## SELT, Selenoprotein T in Homo sapiens [A0A087WVA1]

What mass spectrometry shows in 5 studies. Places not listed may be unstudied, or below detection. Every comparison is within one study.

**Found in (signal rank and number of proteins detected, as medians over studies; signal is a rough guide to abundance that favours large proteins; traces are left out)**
proximal tubular epithelial cells | #3400 of 6400 (1 study)
MCF7 cells | #4400 of 8600 (1 study)
bone marrow mesenchymal stem cells | #4400 of 7100 (1 study)
kidney tubular epithelial cells | #5900 of 9200 (1 study)

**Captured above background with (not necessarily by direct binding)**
x-alk-IAA probe with UV vs DMSO vehicle — neutravidin pull-downs of clicked probe-labeled proteins from human epithelial cancer cells — quantified only in x-alk-IAA UV (n=4)